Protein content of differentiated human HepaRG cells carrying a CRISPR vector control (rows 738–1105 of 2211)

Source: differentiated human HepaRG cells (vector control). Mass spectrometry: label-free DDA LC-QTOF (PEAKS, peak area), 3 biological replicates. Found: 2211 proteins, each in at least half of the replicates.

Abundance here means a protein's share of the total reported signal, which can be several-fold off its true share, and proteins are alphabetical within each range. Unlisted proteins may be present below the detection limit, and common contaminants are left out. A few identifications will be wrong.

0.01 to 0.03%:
ABCC2 (ATP-binding cassette sub-family C member 2); ABCE1 (ATP-binding cassette sub-family E member 1); ABHD10 (Palmitoyl-protein thioesterase ABHD10, mitochondrial); ABLIM3 (Actin-binding LIM protein 3); ABRACL (Costars family protein ABRACL); ACAD11 (Acyl-CoA dehydrogenase family member 11); ACAD9 (Complex I assembly factor ACAD9, mitochondrial); ACOT2 (Acyl-coenzyme A thioesterase 2 mitochondrial); ACP1 (Low molecular weight phosphotyrosine protein phosphatase); ACSS3 (Acyl-CoA synthetase short-chain family member 3, mitochondrial); ACTR2 (Actin-related protein 2); ADAR (Double-stranded RNA-specific adenosine deaminase); ADH4 (All-trans-retinol dehydrogenase [NAD(+)] ADH4); ADH7 (Alcohol dehydrogenase class 4 mu/sigma chain); ADI1 (Acireductone dioxygenase); AGK (Acylglycerol kinase mitochondrial); AGRN (Agrin); AIMP1 (Aminoacyl tRNA synthase complex-interacting multifunctional protein 1); AKR1C2 (Aldo-keto reductase family 1 member C2); ALCAM (CD166 antigen); ALDH3A1 (Aldehyde dehydrogenase, dimeric NADP-preferring); ANP32B (Acidic leucine-rich nuclear phosphoprotein 32 family member B); ANXA11 (Annexin A11); AP1G1 (AP-1 complex subunit gamma-1); AP2A1 (AP-2 complex subunit alpha-1); AP2M1 (AP-2 complex subunit mu); APEX1 (DNA repair nuclease/redox regulator APEX1); APOE (Apolipoprotein E); APOL2 (Apolipoprotein L2); ARHGDIA (Rho GDP-dissociation inhibitor 1).
ARL8B (ADP-ribosylation factor-like protein 8B); ARPC2 (Actin-related protein 2/3 complex subunit 2); ARPC3 (Actin-related protein 2/3 complex subunit 3); ARPC4 (Actin-related protein 2/3 complex subunit 4); ARSA (Arylsulfatase A); ASAH1 (Acid ceramidase); ATAD3A (ATPase family AAA domain-containing protein 3A); ATL3 (Atlastin-3); ATP5F1E (ATP synthase F(1) complex subunit epsilon, mitochondrial); ATP5F1EP2 (ATP synthase subunit epsilon-like protein, mitochondrial); ATP6V1E1 (V-type proton ATPase subunit E 1); B4DLN1 (cDNA FLJ60124 highly similar to Mitochondrial dicarboxylate carrier); BCKDHA (2-oxoisovalerate dehydrogenase subunit alpha, mitochondrial); BCKDHB (2-oxoisovalerate dehydrogenase subunit beta, mitochondrial); BCLAF1 (Bcl-2-associated transcription factor 1); C4B (Complement C4-B); CALD1 (Caldesmon); CALU (Calumenin); CAMK2D (Calcium/calmodulin-dependent protein kinase type II subunit delta); CAPZA2 (F-actin-capping protein subunit alpha-2); CARHSP1 (Calcium-regulated heat-stable protein 1); CASK (Peripheral plasma membrane protein CASK); CAST (Calpastatin); CAVIN3 (Caveolae-associated protein 3); CCAR2 (Cell cycle and apoptosis regulator protein 2); CD44 (CD44 antigen); CDC37 (Hsp90 co-chaperone Cdc37); CDC42 (Cell division control protein 42 homolog); CFL2 (Cofilin-2); CHCHD3 (MICOS complex subunit MIC19).
CLTA (Clathrin light chain A); CLYBL (Citramalyl-CoA lyase, mitochondrial); CNN3 (Calponin-3); COMT (Catechol O-methyltransferase); COPB2 (Coatomer subunit beta'); COQ9 (Ubiquinone biosynthesis protein COQ9 mitochondrial); CORO1C (Coronin-1C); COX7C (Cytochrome c oxidase subunit 7C mitochondrial); CPPED1 (Serine/threonine-protein phosphatase CPPED1); CPQ (Carboxypeptidase Q); CPS1 (Carbamoyl-phosphate synthase [ammonia], mitochondrial); CPSF6 (Cleavage and polyadenylation specificity factor subunit 6); CTSA (Lysosomal protective protein); CTSC (Dipeptidyl peptidase 1); CTSL (Procathepsin L); CYP2C9 (Cytochrome P450 2C9); CYP51A1 (Lanosterol 14-alpha demethylase); DARS2 (Aspartate--tRNA ligase mitochondrial); DCTN2 (Dynactin subunit 2); DDC (Aromatic-L-amino-acid decarboxylase); DKC1 (H/ACA ribonucleoprotein complex subunit DKC1); DNM2 (Dynamin-2); DNPEP (Aspartyl aminopeptidase); DNPH1 (5-hydroxymethyl-dUMP N-hydrolase); DPP3 (Dipeptidyl peptidase 3); EBP (3-beta-hydroxysteroid-Delta(8),Delta(7)-isomerase); ECHDC1 (Ethylmalonyl-CoA decarboxylase); EHD1 (EH domain-containing protein 1); EIF2S1 (Eukaryotic translation initiation factor 2 subunit 1); EIF2S3 (Eukaryotic translation initiation factor 2 subunit 3).
EIF3B (Eukaryotic translation initiation factor 3 subunit B); EIF3CL (Eukaryotic translation initiation factor 3 subunit C-like protein); EIF3F (Eukaryotic translation initiation factor 3 subunit F); EIF3L (Eukaryotic translation initiation factor 3 subunit L); EIF4A3 (Eukaryotic initiation factor 4A-III); EIF4G1 (Eukaryotic translation initiation factor 4 gamma 1); EIF4G2 (Eukaryotic translation initiation factor 4 gamma 2); ELOB (Elongin-B); ERH (Enhancer of rudimentary homolog); ERLIN2 (Erlin-2); F5H5P2 (2-oxoisovalerate dehydrogenase subunit alpha); FAHD1 (Oxaloacetate tautomerase FAHD1, mitochondrial); FAHD2A (Oxaloacetate tautomerase FAHD2A, mitochondrial); FGB (Fibrinogen beta chain); FKBP3 (Peptidyl-prolyl cis-trans isomerase FKBP3); FN1 (Fibronectin); FUCA1 (Tissue alpha-L-fucosidase); FUS (RNA-binding protein FUS); G3BP1 (Ras GTPase-activating protein-binding protein 1); GALM (Galactose mutarotase); GAMT (Guanidinoacetate N-methyltransferase); GART (Trifunctional purine biosynthetic protein adenosine-3); GBA1 (Lysosomal acid glucosylceramidase); GCLM (Glutamate--cysteine ligase regulatory subunit); GFPT1 (Glutamine--fructose-6-phosphate aminotransferase [isomerizing] 1); GLG1 (Golgi apparatus protein 1); GLOD4 (Glyoxalase domain-containing protein 4); GLUL (Glutamine synthetase); GNB1 (Guanine nucleotide-binding protein G(I)/G(S)/G(T) subunit beta-1); GNB2 (Guanine nucleotide-binding protein G(I)/G(S)/G(T) subunit beta-2).
GPD2 (Glycerol-3-phosphate dehydrogenase, mitochondrial); GPT (Alanine aminotransferase 1); GSTT1 (Glutathione S-transferase theta-1); H1-2 (Histone H1.2); HAGH (Hydroxyacylglutathione hydrolase mitochondrial); HDHD3 (Haloacid dehalogenase-like hydrolase domain-containing protein 3); HMGB1 (High mobility group protein B1); HMGN2 (Non-histone chromosomal protein HMG-17); HNRNPA0 (Heterogeneous nuclear ribonucleoprotein A0); HNRNPH1 (Heterogeneous nuclear ribonucleoprotein H); HNRNPH3 (Heterogeneous nuclear ribonucleoprotein H3); HNRNPL (Heterogeneous nuclear ribonucleoprotein L); HNRNPR (Heterogeneous nuclear ribonucleoprotein R); HNRNPUL1 (Heterogeneous nuclear ribonucleoprotein U-like protein 1); HP1BP3 (Heterochromatin protein 1-binding protein 3); HPCAL1 (Hippocalcin-like protein 1); HSD17B6 (17-beta-hydroxysteroid dehydrogenase type 6); HUWE1 (E3 ubiquitin-protein ligase HUWE1); IARS (Isoleucine--tRNA ligase cytoplasmic); IDH3B (Isocitrate dehydrogenase); IDI1 (Isopentenyl-diphosphate Delta-isomerase 1); IGF2R (Cation-independent mannose-6-phosphate receptor); ILK (Scaffold protein ILK); IMPA1 (Inositol monophosphatase 1); IPO5 (Importin-5); ISOC1 (Isochorismatase domain-containing protein 1); ITGA1 (Integrin alpha-1); KARS1 (Lysine--tRNA ligase); KHDRBS1 (KH domain-containing, RNA-binding, signal transduction-associated protein 1); KIF5B (Kinesin-1 heavy chain).
LACTB2 (Endoribonuclease LACTB2); LAMP1 (Lysosome-associated membrane glycoprotein 1); LAMP2 (Lysosome-associated membrane glycoprotein 2); LARS1 (Leucine--tRNA ligase, cytoplasmic); LETM1 (Mitochondrial proton/calcium exchanger protein); LGALS1 (Galectin-1); LMNB2 (Lamin-B2); LYPLA1 (Acyl-protein thioesterase 1); MACROH2A1 (Core histone macro-H2A.1); MAN2C1 (Alpha-mannosidase 2C1); MAPK1 (Mitogen-activated protein kinase 1); MAT2B (Methionine adenosyltransferase 2 subunit beta); MAVS (Mitochondrial antiviral-signaling protein); ME2 (Malic enzyme); MOGS (Mannosyl-oligosaccharide glucosidase); MPC2 (Mitochondrial pyruvate carrier); MTARC2 (Mitochondrial amidoxime reducing component 2); MTCH1 (Mitochondrial carrier homolog 1); MYH10 (Myosin-10); MYH14 (Myosin-14); NAP1L4 (Nucleosome assembly protein 1-like 4); NAPRT (Nicotinate phosphoribosyltransferase); NAXE (NAD(P)H-hydrate epimerase); NDUFA10 (NADH dehydrogenase [ubiquinone] 1 alpha subcomplex subunit 10 mitochondrial); NDUFA9 (NADH dehydrogenase [ubiquinone] 1 alpha subcomplex subunit 9, mitochondrial); NDUFS3 (NADH dehydrogenase [ubiquinone] iron-sulfur protein 3, mitochondrial); NDUFS7 (NADH dehydrogenase [ubiquinone] iron-sulfur protein 7 mitochondrial); NDUFV1 (NADH dehydrogenase [ubiquinone] flavoprotein 1 mitochondrial); NDUFV2 (NADH dehydrogenase [ubiquinone] flavoprotein 2 mitochondrial); NLN (Neurolysin mitochondrial).
NMT1 (Glycylpeptide N-tetradecanoyltransferase 1); NOLC1 (Nucleolar and coiled-body phosphoprotein 1); NUDC (Nuclear migration protein nudC); NUDT21 (Cleavage and polyadenylation specificity factor subunit 5); OCIAD1 (OCIA domain-containing protein 1); OGA (Protein O-GlcNAcase); OLA1 (Obg-like ATPase 1); OTC (Ornithine transcarbamylase, mitochondrial); OXSR1 (Serine/threonine-protein kinase OSR1); PABPN1 (Polyadenylate-binding protein 2); PAFAH1B2 (Platelet-activating factor acetylhydrolase IB subunit alpha2); PAPSS2 (Bifunctional 3'-phosphoadenosine 5'-phosphosulfate synthase 2); PCMT1 (Protein-L-isoaspartate(D-aspartate) O-methyltransferase); PCNA (Proliferating cell nuclear antigen); PCYT2 (Ethanolamine-phosphate cytidylyltransferase); PDCD6 (Programmed cell death protein 6); PDZK1 (Na(+)/H(+) exchange regulatory cofactor NHE-RF3); PGRMC1 (Membrane-associated progesterone receptor component 1); PIPOX (Peroxisomal sarcosine oxidase); PPIG (Peptidyl-prolyl cis-trans isomerase G); PPP1R7 (Protein phosphatase 1 regulatory subunit 7); PPP2CA (Serine/threonine-protein phosphatase 2A catalytic subunit alpha isoform); PPP2CB (Serine/threonine-protein phosphatase 2A catalytic subunit beta isoform); PRKAA1 (5'-AMP-activated protein kinase catalytic subunit alpha-1); PROCR (Endothelial protein C receptor); PRPF19 (Pre-mRNA-processing factor 19); PRXL2A (Peroxiredoxin-like 2A); PSMB3 (Proteasome subunit beta type-3); PSMB4 (Proteasome subunit beta type-4); PSMB5 (Proteasome subunit beta type-5).
PSMB6 (Proteasome subunit beta type-6); PSMC1 (26S proteasome regulatory subunit 4); PSMC4 (26S proteasome regulatory subunit 6B); PSMD1 (26S proteasome non-ATPase regulatory subunit 1); PSMD13 (26S proteasome non-ATPase regulatory subunit 13); PSMD14 (26S proteasome non-ATPase regulatory subunit 14); PSMD3 (26S proteasome non-ATPase regulatory subunit 3); PSMD7 (26S proteasome non-ATPase regulatory subunit 7); PSME2 (Proteasome activator complex subunit 2); PSME3 (Proteasome activator complex subunit 3); PTGES2 (Prostaglandin E synthase 2); PTMS (Parathymosin); PTPN11 (Tyrosine-protein phosphatase non-receptor type 11); RAB10 (Ras-related protein Rab-10); RAB1A (Ras-related protein Rab-1A); RAB5C (Ras-related protein Rab-5C); RAC1 (Ras-related C3 botulinum toxin substrate 1); RBM39 (RNA-binding protein 39); RCC1 (Regulator of chromosome condensation); RCN1 (Reticulocalbin-1); RDH11 (Retinol dehydrogenase 11); REEP5 (Receptor expression-enhancing protein 5); RETSAT (All-trans-retinol 13,14-reductase); RHOC (Rho-related GTP-binding protein RhoC); RMDN1 (Regulator of microtubule dynamics protein 1); RO60 (RNA-binding protein RO60); RPL14 (Large ribosomal subunit protein eL14); RPL29 (Large ribosomal subunit protein eL29); RPN2 (Dolichyl-diphosphooligosaccharide--protein glycosyltransferase subunit 2); RPS21 (40S ribosomal protein S21).
RPS27A (Ubiquitin-ribosomal protein eS31 fusion protein); RPS27L (Ribosomal protein eS27-like); RSL1D1 (Ribosomal L1 domain-containing protein 1); RTRAF (RNA transcription, translation and transport factor protein); RUVBL2 (RuvB-like 2); SAMM50 (Sorting and assembly machinery component 50 homolog); SARS1 (Serine--tRNA ligase, cytoplasmic); SBDS (Ribosome maturation protein SBDS); SCARB2 (Lysosome membrane protein 2); SCFD1 (Sec1 family domain-containing protein 1); SDHC (Succinate dehydrogenase cytochrome b560 subunit, mitochondrial); SDSL (Serine dehydratase-like); SEC13 (Protein SEC13 homolog); SEC24C (Protein transport protein Sec24C); SEPTIN11 (Septin-11); SEPTIN7 (Septin-7); SERBP1 (SERPINE1 mRNA-binding protein 1); SF3A3 (Splicing factor 3A subunit 3); SF3B1 (Splicing factor 3B subunit 1); SF3B2 (Splicing factor 3B subunit 2); SF3B3 (Splicing factor 3B subunit 3); SLC25A20 (Mitochondrial carnitine/acylcarnitine carrier protein); SLC25A3 (Solute carrier family 25 member 3); SLC3A2 (Amino acid transporter heavy chain SLC3A2); SNRPA1 (U2 small nuclear ribonucleoprotein A'); SNRPD2 (Small nuclear ribonucleoprotein Sm D2); SNRPE (Small nuclear ribonucleoprotein E); SPRYD4 (SPRY domain-containing protein 4); SRM (Spermidine synthase); SRP14 (Signal recognition particle 14 kDa protein).
SRP9 (Signal recognition particle 9 kDa protein); SRSF1 (Serine/arginine-rich-splicing factor 1); SRSF2 (Serine/arginine-rich-splicing factor 2); SRSF7 (Serine/arginine-rich-splicing factor 7); SRXN1 (Sulfiredoxin-1); SSR1 (Translocon-associated protein subunit alpha); SSRP1 (FACT complex subunit SSRP1); STEAP3 (Metalloreductase STEAP3); SURF4 (Surfeit 4); SYNCRIP (Heterogeneous nuclear ribonucleoprotein Q); TARDBP (TAR DNA-binding protein 43); TARS1 (Threonine--tRNA ligase 1, cytoplasmic); TBCA (Tubulin-specific chaperone A); TFRC (Transferrin receptor (P90 CD71) isoform CRA_c); THUMPD1 (THUMP domain-containing protein 1); TIMM13 (Mitochondrial import inner membrane translocase subunit Tim13); TIMM44 (Mitochondrial import inner membrane translocase subunit TIM44); TIMM50 (Mitochondrial import inner membrane translocase subunit TIM50); TIMM8A (Mitochondrial import inner membrane translocase subunit Tim8 A); TMED2 (Transmembrane emp24 domain-containing protein 2); TMED4 (Transmembrane emp24 domain-containing protein 4); TMED5 (Transmembrane emp24 domain-containing protein 5); TMEM33 (Transmembrane protein 33); TMEM43 (Transmembrane protein 43); TMSB4X (Thymosin beta-4); TOMM22 (Mitochondrial import receptor subunit TOM22 homolog); TOMM40 (Mitochondrial import receptor subunit TOM40 homolog); TP53I3 (Quinone oxidoreductase PIG3); TPM1 (Tropomyosin 1 (Alpha) isoform CRA_m); TRIM25 (E3 ubiquitin/ISG15 ligase TRIM25).
TTC38 (Tetratricopeptide repeat protein 38); TUBB6 (Tubulin beta-6 chain); TXNDC17 (Thioredoxin domain-containing protein 17); U2AF2 (Splicing factor U2AF 65 kDa subunit); UBA52 (Ubiquitin-60S ribosomal protein L40); UBB (Polyubiquitin-B); UBE2L3 (Ubiquitin-conjugating enzyme E2 L3); UFL1 (E3 UFM1-protein ligase 1); UGT1A1 (UDP-glucuronosyltransferase 1A1); UGT2B4 (UDP-glucuronosyltransferase 2B4); UQCRFS1 (Cytochrome b-c1 complex subunit Rieske, mitochondrial); UQCRFS1P1 (Putative cytochrome b-c1 complex subunit Rieske-like protein 1); UROD (Uroporphyrinogen decarboxylase); USO1 (General vesicular transport factor p115); VAPB (Vesicle-associated membrane protein-associated protein B/C); VPS29 (Vacuolar protein sorting-associated protein 29); WARS1 (Tryptophan--tRNA ligase, cytoplasmic); YARS1 (Tyrosine--tRNA ligase, cytoplasmic).

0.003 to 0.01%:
AHCYL1 (S-adenosylhomocysteine hydrolase-like protein 1); ASPH (Aspartyl/asparaginyl beta-hydroxylase); CDC5L (Cell division cycle 5-like protein); CLIC4 (Chloride intracellular channel protein 4); CPD (Carboxypeptidase D); DDRGK1 (DDRGK domain-containing protein 1); DDX39B (Spliceosome RNA helicase DDX39B); DGLUCY (D-glutamate cyclase mitochondrial); DHX15 (ATP-dependent RNA helicase DHX15); DMGDH (Dimethylglycine dehydrogenase, mitochondrial); DNAJA2 (DnaJ homolog subfamily A member 2).
EEF1A2 (Elongation factor 1-alpha 2); EIF1AX (Eukaryotic translation initiation factor 1A, X-chromosomal); EIF3H (Eukaryotic translation initiation factor 3 subunit H); EIF4H (Eukaryotic translation initiation factor 4H); EZHIP (EZH inhibitory protein); FAM3C (Protein FAM3C); FKBP4 (Peptidyl-prolyl cis-trans isomerase FKBP4); H1-4 (Histone H1.4); HPRT1 (Hypoxanthine-guanine phosphoribosyltransferase); HSD17B12 (Very-long-chain 3-oxoacyl-CoA reductase); HSD17B8 ((3R)-3-hydroxyacyl-CoA dehydrogenase).
HSPA4L (Heat shock 70 kDa protein 4L); LSS (Lanosterol synthase); LYPLA2 (Acyl-protein thioesterase 2); MTPN (Myotrophin); MYLK (Myosin light chain kinase, smooth muscle); NAP1L1 (Nucleosome assembly protein 1-like 1); NDUFA5 (NADH dehydrogenase [ubiquinone] 1 alpha subcomplex subunit 5); NHP2 (H/ACA ribonucleoprotein complex subunit 2); NOC2L (Nucleolar complex protein 2 homolog); NSDHL (Sterol-4-alpha-carboxylate 3-dehydrogenase, decarboxylating); PLPBP (Pyridoxal phosphate homeostasis protein).
PSMD12 (26S proteasome non-ATPase regulatory subunit 12); RANGAP1 (Ran GTPase-activating protein 1); RPL37A (60S ribosomal protein L37a); SAFB (Scaffold attachment factor B1); SAR1B (Small COPII coat GTPase SAR1B); SH3BGRL3 (SH3 domain-binding glutamic acid-rich-like protein 3); SNRNP70 (U1 small nuclear ribonucleoprotein 70 kDa); SNRPD1 (Small nuclear ribonucleoprotein Sm D1); SSR4 (Translocon-associated protein subunit delta); SYPL1 (Synaptophysin-like protein 1); TBRG4 (FAST kinase domain-containing protein 4).
TMCO1 (Calcium load-activated calcium channel); TMEM205 (Transmembrane protein 205); TOLLIP (Toll-interacting protein); TXNL1 (Thioredoxin-like protein 1); UFM1 (Ubiquitin-fold modifier 1); USP5 (Ubiquitin carboxyl-terminal hydrolase 5).